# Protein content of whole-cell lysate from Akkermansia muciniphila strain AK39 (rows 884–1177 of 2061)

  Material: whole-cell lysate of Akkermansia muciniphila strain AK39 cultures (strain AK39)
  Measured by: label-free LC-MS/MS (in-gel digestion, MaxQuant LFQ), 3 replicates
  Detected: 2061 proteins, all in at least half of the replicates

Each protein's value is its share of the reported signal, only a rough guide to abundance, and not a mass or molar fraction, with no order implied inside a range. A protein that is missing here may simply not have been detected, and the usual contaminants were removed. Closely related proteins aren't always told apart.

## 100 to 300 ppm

| id | protein name |
| --- | --- |
| WP_012419295.1 | arsenate reductase family protein |
| WP_012419500.1 | glycine cleavage system protein GcvH |
| WP_012420095.1 | cell division protein ZapB |
| WP_012420618.1 | prepilin-type N-terminal cleavage/methylation domain-containing protein |
| WP_012421003.1 | sel1 repeat family protein |
| WP_012421070.1 | hypothetical protein |
| WP_022395992.1 | tetratricopeptide repeat protein |
| WP_022396219.1 | phosphate acyltransferase |
| WP_022396487.1 | glutamine amidotransferase |
| WP_022396506.1 | mitochondrial fission ELM1 family protein |
| WP_022396604.1 | RIP metalloprotease RseP |
| WP_022396618.1 | hypothetical protein |
| WP_022396626.1 | DNA-directed RNA polymerase subunit omega |
| WP_022396630.1 | glycosyltransferase |
| WP_022396726.1 | isochorismatase family protein |
| WP_022396831.1 | amino acid-binding ACT |
| WP_022396972.1 | efflux RND transporter periplasmic adaptor subunit |
| WP_022397013.1 | hypothetical protein |
| WP_022397351.1 | AAA family ATPase |
| WP_022397366.1 | DUF4870 domain-containing protein |
| WP_022397527.1 | DUF883 C-terminal domain-containing protein |
| WP_022397643.1 |  |
| WP_022398151.1 | SPFH domain-containing protein |
| WP_042447583.1 | diadenylate cyclase CdaA |
| WP_042448973.1 | translation initiation factor IF-1 |
| WP_046435690.1 | TonB-dependent receptor |
| WP_046437406.1 | ATP-dependent chaperone ClpB |
| WP_065529601.1 | acyl-CoA thioesterase |
| WP_094139933.1 | sigma 54-interacting transcriptional regulator |
| WP_102721096.1 | hypothetical protein |
| WP_102721219.1 | transcription termination factor Rho |
| WP_102721235.1 | LTA synthase family protein |
| WP_102721370.1 | protein arginine kinase |
| WP_102721403.1 | hypothetical protein |
| WP_102721503.1 | hypothetical protein |
| WP_102721577.1 | hypothetical protein |
| WP_102721694.1 | ATP-dependent RNA helicase HrpA |
| WP_102721807.1 | TonB-dependent receptor |
| WP_102721874.1 | ABC transporter permease |
| WP_102721884.1 | ribosome silencing factor |
| WP_102721933.1 | pantoate--beta-alanine ligase |
| WP_102721941.1 | D-sedoheptulose 7-phosphate isomerase |
| WP_102721948.1 | transcription antitermination factor NusB |
| WP_102721951.1 | replicative DNA helicase |
| WP_102722106.1 | UDP-N-acetylmuramoyl-L-alanyl-D-glutamate--2,6-diaminopimelate ligase |
| WP_102722171.1 | autotransporter-associated beta strand repeat-containing protein |
| WP_102722425.1 | hypothetical protein |
| WP_102722631.1 | hypothetical protein |
| WP_102722638.1 | SufD family Fe-S cluster assembly protein |
| WP_102722653.1 | GDSL-type esterase/lipase family protein |
| WP_102722699.1 | F0F1 ATP synthase subunit delta |
| WP_102722768.1 | D-hexose-6-phosphate mutarotase |
| WP_102722830.1 | NADH dehydrogenase (quinone) subunit D |
| WP_102734159.1 | glutamine-hydrolyzing carbamoyl-phosphate synthase small subunit |
| WP_102734457.1 | putative manganese-dependent inorganic diphosphatase |
| WP_102734599.1 | 2-dehydropantoate 2-reductase |
| WP_102734617.1 | ferredoxin |
| WP_102734702.1 | DUF6288 domain-containing protein |
| WP_102736294.1 | redoxin domain-containing protein |
| WP_102749284.1 | sulfatase |
| WP_102753021.1 | redoxin family protein |
| WP_128153375.1 | rhodanese-like domain-containing protein |
| WP_146017920.1 | ketoacyl-ACP synthase III |
| WP_146019188.1 | AAA family ATPase |
| WP_146021126.1 | hypothetical protein |
| WP_180970924.1 | UDP-N-acetylmuramoyl-L-alanine--D-glutamate ligase |
| WP_180970958.1 | outer membrane lipoprotein-sorting protein |
| WP_180971134.1 | lipid A deacylase LpxR family protein |
| WP_180971771.1 | efflux transporter outer membrane subunit |
| WP_205575887.1 | hypothetical protein |
| WP_205597318.1 | cysteine hydrolase |
| WP_205597336.1 | aldo/keto reductase |
| WP_205597364.1 | zinc metallopeptidase |
| WP_232051389.1 | orotidine-5-phosphate decarboxylase |
| WP_240454295.1 | hydrogenase nickel incorporation protein HypB |
| WP_240454322.1 | metal-sensing transcriptional repressor |
| WP_240454351.1 | glutamate-5-semialdehyde dehydrogenase |

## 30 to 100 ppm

| id | description |
| --- | --- |
| atpG | ATP synthase gamma chain |
| hisF | Imidazole glycerol phosphate synthase subunit HisF |
| ispG | 4-hydroxy-3-methylbut-2-en-1-yl diphosphate synthase (flavodoxin) |
| panC | Pantothenate synthetase |
| pdxJ | Pyridoxine 5'-phosphate synthase |
| prfA | Peptide chain release factor 1 |
| WP_012419165.1 | efflux transporter outer membrane subunit |
| WP_012419445.1 | M23 family metallopeptidase |
| WP_012419609.1 | FmdB family transcriptional regulator |
| WP_012420127.1 | hypothetical protein |
| WP_012420455.1 | type I glyceraldehyde-3-phosphate dehydrogenase |
| WP_012420465.1 | phosphate acyltransferase |
| WP_012420466.1 | tRNA lysidine(34) synthetase TilS |
| WP_012420657.1 | hypothetical protein |
| WP_012421044.1 | methylmalonyl Co-A mutase-associated GTPase MeaB |
| WP_012421052.1 | MarR family transcriptional regulator |
| WP_022196945.1 | alanine racemase |
| WP_022197538.1 | nucleotide exchange factor GrpE |
| WP_022197667.1 | alcohol dehydrogenase catalytic domain-containing protein |
| WP_022197844.1 | tRNA (guanosine(37)-N1)-methyltransferase TrmD |
| WP_022197900.1 | metalloregulator ArsR/SmtB family transcription factor |
| WP_022198256.1 | phosphoribosylamine--glycine ligase |
| WP_022198295.1 | dihydropteroate synthase |
| WP_022198780.1 | M15 family metallopeptidase |
| WP_022395900.1 | hypothetical protein |
| WP_022395916.1 | SulP family inorganic anion transporter |
| WP_022396020.1 | carboxylating nicotinate-nucleotide diphosphorylase |
| WP_022396114.1 | imidazole glycerol phosphate synthase subunit HisF |
| WP_022396128.1 | hypothetical protein |
| WP_022396142.1 | hypothetical protein |
| WP_022396309.1 | ATP-binding cassette domain-containing protein |
| WP_022396320.1 | UDP-N-acetylmuramate:L-alanyl-gamma-D-glutamyl-meso-diaminopimelate ligase |
| WP_022396372.1 | glycoside hydrolase family 16 protein |
| WP_022396623.1 | tRNA (cytidine(34)-2-O)-methyltransferase |
| WP_022396624.1 | ribonuclease H-like domain-containing protein |
| WP_022396683.1 | M15 family metallopeptidase |
| WP_022396718.1 | biosynthetic arginine decarboxylase |
| WP_022396892.1 | hypothetical protein |
| WP_022396905.1 | hypothetical protein |
| WP_022396940.1 | methylenetetrahydrofolate reductase |
| WP_022396977.1 | ROK family protein |
| WP_022396999.1 | hypothetical protein |
| WP_022397015.1 | universal stress protein |
| WP_022397017.1 | NAD-dependent epimerase/dehydratase family protein |
| WP_022397121.1 | hypothetical protein |
| WP_022397129.1 | MerR family transcriptional regulator |
| WP_022397162.1 | hypothetical protein |
| WP_022397257.1 | sigma-70 family RNA polymerase sigma factor |
| WP_022397265.1 | HAD family hydrolase |
| WP_022397357.1 | hypothetical protein |
| WP_022397399.1 | arginine--tRNA ligase |
| WP_022397433.1 | calcium-translocating P-type ATPase, PMCA-type |
| WP_022397465.1 | aspartate carbamoyltransferase catalytic subunit |
| WP_022397486.1 | DNA gyrase/topoisomerase IV subunit A |
| WP_022397583.1 | hypothetical protein |
| WP_022397654.1 | ribonuclease III |
| WP_022397733.1 | squalene/phytoene synthase family protein |
| WP_022397740.1 | ABC transporter ATP-binding protein |
| WP_022398104.1 | Gfo/Idh/MocA family oxidoreductase |
| WP_022398146.1 | FadR family transcriptional regulator |
| WP_022398201.1 | lipoyl synthase |
| WP_022398212.1 | metal-dependent transcriptional regulator |
| WP_022398312.1 | hypothetical protein |
| WP_022398345.1 | glycosyltransferase |
| WP_042449043.1 | Holliday junction branch migration protein RuvA |
| WP_046434374.1 | UDP-2,3-diacylglucosamine diphosphatase LpxI |
| WP_046437574.1 | LL-diaminopimelate aminotransferase |
| WP_051729148.1 | efflux RND transporter periplasmic adaptor subunit |
| WP_065529457.1 | GatB/YqeY domain-containing protein |
| WP_065530040.1 | quinolinate synthase NadA |
| WP_094139574.1 | AGE family epimerase/isomerase |
| WP_094139589.1 | DciA family protein |
| WP_094140540.1 | HD domain-containing protein |
| WP_094140775.1 | 3-methyl-2-oxobutanoate hydroxymethyltransferase |
| WP_102715996.1 | metalloregulator ArsR/SmtB family transcription factor |
| WP_102720975.1 | sel1 repeat family protein |
| WP_102720995.1 | YfhO family protein |
| WP_102721025.1 | HAD-IA family hydrolase |
| WP_102721064.1 | hypothetical protein |
| WP_102721168.1 | ABC-F family ATP-binding cassette domain-containing protein |
| WP_102721191.1 | hypothetical protein |
| WP_102721263.1 | LL-diaminopimelate aminotransferase |
| WP_102721271.1 | isoprenyl transferase |
| WP_102721279.1 | pyridoxine 5-phosphate synthase |
| WP_102721318.1 | phosphonoacetaldehyde hydrolase |
| WP_102721324.1 | UDP-glucose 4-epimerase GalE |
| WP_102721338.1 | metallophosphatase family protein |
| WP_102721367.1 | fumarylacetoacetate hydrolase family protein |
| WP_102721381.1 | peptide chain release factor N(5)-glutamine methyltransferase |
| WP_102721417.1 | NAD-dependent DNA ligase LigA |
| WP_102721418.1 | alpha-L-fucosidase |
| WP_102721450.1 | hypothetical protein |
| WP_102721497.1 | hypothetical protein |
| WP_102721530.1 | quinolinate synthase NadA |
| WP_102721552.1 | hypothetical protein |
| WP_102721557.1 | YeiH family protein |
| WP_102721567.1 | autotransporter domain-containing protein |
| WP_102721590.1 | class I SAM-dependent methyltransferase |
| WP_102721679.1 | radical SAM protein |
| WP_102721703.1 | asparagine--tRNA ligase |
| WP_102721794.1 | MarR family transcriptional regulator |
| WP_102721900.1 | glutamine-hydrolyzing carbamoyl-phosphate synthase small subunit |
| WP_102721996.1 | L-fucose isomerase |
| WP_102722013.1 | ABC transporter ATP-binding protein |
| WP_102722030.1 | cytochrome c |
| WP_102722035.1 | NADP-dependent isocitrate dehydrogenase |
| WP_102722045.1 | VWA domain-containing protein |
| WP_102722079.1 | alpha-galactosidase |
| WP_102722097.1 | 3-dehydroquinate synthase |
| WP_102722138.1 | DNA (cytosine-5-)-methyltransferase |
| WP_102722179.1 | carbohydrate porin |
| WP_102722204.1 | YidE/YbjL duplication |
| WP_102722273.1 | RtcB family protein |
| WP_102722307.1 | hypothetical protein |
| WP_102722333.1 | DNA adenine methylase |
| WP_102722341.1 | thymidylate synthase |
| WP_102722367.1 | hypothetical protein |
| WP_102722446.1 | DNA translocase FtsK |
| WP_102722491.1 | DUF58 domain-containing protein |
| WP_102722507.1 | hypothetical protein |
| WP_102722548.1 | NADH-quinone oxidoreductase subunit L |
| WP_102722567.1 | thioredoxin family protein |
| WP_102722571.1 | 4-hydroxythreonine-4-phosphate dehydrogenase PdxA |
| WP_102722580.1 | signal peptidase I |
| WP_102722590.1 | excinuclease ABC subunit UvrA |
| WP_102722609.1 | polysaccharide biosynthesis tyrosine autokinase |
| WP_102722630.1 | GNAT family N-acetyltransferase |
| WP_102722656.1 | DEAD/DEAH box helicase |
| WP_102722709.1 | arsenate reductase family protein |
| WP_102722727.1 | SpoIIE family protein phosphatase |
| WP_102722767.1 | hypothetical protein |
| WP_102722804.1 | lysophospholipid acyltransferase family protein |
| WP_102722810.1 | inorganic phosphate transporter |
| WP_102722822.1 | hypothetical protein |
| WP_102722857.1 | beta-galactosidase |
| WP_102722875.1 | hypothetical protein |
| WP_102722904.1 | M23 family metallopeptidase |
| WP_102722905.1 | 3-methyl-2-oxobutanoate hydroxymethyltransferase |
| WP_102722938.1 | Cof-type HAD-IIB family hydrolase |
| WP_102726592.1 | hypothetical protein |
| WP_102727658.1 | beta-N-acetylhexosaminidase |
| WP_102728404.1 | hypothetical protein |
| WP_102728774.1 | hypothetical protein |
| WP_102731802.1 | hypothetical protein |
| WP_102732006.1 | haloacid dehalogenase-like hydrolase |
| WP_102732034.1 | hypothetical protein |
| WP_102732037.1 | aspartate 1-decarboxylase |
| WP_102732332.1 | squalene/phytoene synthase family protein |
| WP_102732570.1 | thioredoxin family protein |
| WP_102732676.1 | ABC transporter ATP-binding protein |
| WP_102732741.1 | ABC transporter permease subunit |
| WP_102732863.1 | metal ABC transporter ATP-binding protein |
| WP_102732923.1 | preprotein translocase subunit SecY |
| WP_102733311.1 | hypothetical protein |
| WP_102733641.1 | SufD family Fe-S cluster assembly protein |
| WP_102733699.1 | serine O-acetyltransferase |
| WP_102733842.1 | protein arginine kinase |
| WP_102733975.1 | multidrug efflux RND transporter permease subunit |
| WP_102734117.1 | galactose mutarotase |
| WP_102734654.1 | thymidylate synthase |
| WP_102734717.1 | excinuclease ABC subunit UvrA |
| WP_102734731.1 | diaminopimelate epimerase |
| WP_102734807.1 | discoidin domain-containing protein |
| WP_102734827.1 | 1-deoxy-D-xylulose-5-phosphate synthase |
| WP_102734890.1 | 1-acyl-sn-glycerol-3-phosphate acyltransferase |
| WP_102735001.1 | formate C-acetyltransferase |
| WP_102735417.1 | hypothetical protein |
| WP_102753007.1 | autotransporter domain-containing protein |
| WP_128153512.1 | phage capsid protein |
| WP_128153533.1 | PEGA domain-containing protein |
| WP_128153747.1 | signal recognition particle-docking protein FtsY |
| WP_128153839.1 | M42 family metallopeptidase |
| WP_128153909.1 | autotransporter domain-containing protein |
| WP_146018157.1 | hypothetical protein |
| WP_146018175.1 | hypothetical protein |
| WP_146018193.1 | hypothetical protein |
| WP_146018227.1 | dihydroorotase |
| WP_146018247.1 | transglutaminase-like domain-containing protein |
| WP_146018255.1 | tRNA preQ1(34) S-adenosylmethionine ribosyltransferase-isomerase QueA |
| WP_146018276.1 | hypothetical protein |
| WP_146019645.1 | hypothetical protein |
| WP_157738277.1 | AMP-binding protein |
| WP_161994077.1 | peptidylprolyl isomerase |
| WP_161994095.1 | tRNA (adenosine(37)-N6)-threonylcarbamoyltransferase complex dimerization subunit type 1 TsaB |
| WP_161994150.1 | sialate O-acetylesterase |
| WP_180970910.1 | pyridoxal-phosphate dependent enzyme |
| WP_180970950.1 | hypothetical protein |
| WP_180970979.1 | efflux RND transporter permease subunit |
| WP_180971001.1 | HD domain-containing protein |
| WP_180971049.1 | Fe-S cluster assembly protein SufB |
| WP_180971054.1 | PTS sugar transporter subunit IIA |
| WP_180971065.1 | hypothetical protein |
| WP_180971067.1 | ABC transporter ATP-binding protein/permease |
| WP_180971082.1 | thioredoxin family protein |
| WP_180971113.1 | DUF2135 domain-containing protein |
| WP_180971555.1 | TIGR00282 family metallophosphoesterase |
| WP_180971773.1 | hydroxymethylbilane synthase |
| WP_180971830.1 | transglycosylase domain-containing protein |
| WP_186266138.1 | Amuc_1100 family pilus-like protein |
| WP_205575893.1 | hypothetical protein |
| WP_205575896.1 | hypothetical protein |
| WP_205575898.1 | hypothetical protein |
| WP_205575908.1 | helix-turn-helix transcriptional regulator |
| WP_205575914.1 | hypothetical protein |
| WP_205575932.1 | autotransporter domain-containing protein |
| WP_232051377.1 | thiamine pyrophosphate-dependent enzyme |
| WP_232051400.1 | polymer-forming cytoskeletal protein |
| WP_232051462.1 | 16S rRNA (cytosine(1402)-N(4))-methyltransferase RsmH |
| WP_240454292.1 | 2-C-methyl-D-erythritol 2,4-cyclodiphosphate synthase |
| WP_240454309.1 | aminotransferase class I/II-fold pyridoxal phosphate-dependent enzyme |
| WP_240454328.1 | pyridoxal phosphate-dependent aminotransferase |
| WP_240454359.1 | 16S rRNA (cytosine(1402)-N(4))-methyltransferase RsmH |
| WP_240454377.1 | methionyl-tRNA formyltransferase |
| WP_240454382.1 | ATP-dependent Clp protease ATP-binding subunit ClpX |
| WP_240454386.1 | citrate synthase |
| WP_252372219.1 | 2,3-diphosphoglycerate-dependent phosphoglycerate mutase |
| WP_260734473.1 | NADH-quinone oxidoreductase subunit H |